CTHT_0021100, Cyanovirin-N domain-containing protein in Chaetomium thermophilum [G0S3H9]

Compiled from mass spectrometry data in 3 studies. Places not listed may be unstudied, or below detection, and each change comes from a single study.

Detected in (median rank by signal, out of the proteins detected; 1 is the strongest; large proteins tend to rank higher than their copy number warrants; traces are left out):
mycelium	rank 1900 of 3700 (1 study)
cultured cells	rank 2700 of 5000 (1 study)

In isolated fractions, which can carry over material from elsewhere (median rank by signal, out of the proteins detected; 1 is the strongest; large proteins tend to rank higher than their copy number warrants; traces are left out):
cultured cells, high-molecular-weight SEC fractions	rank 430 of 3000 (1 study)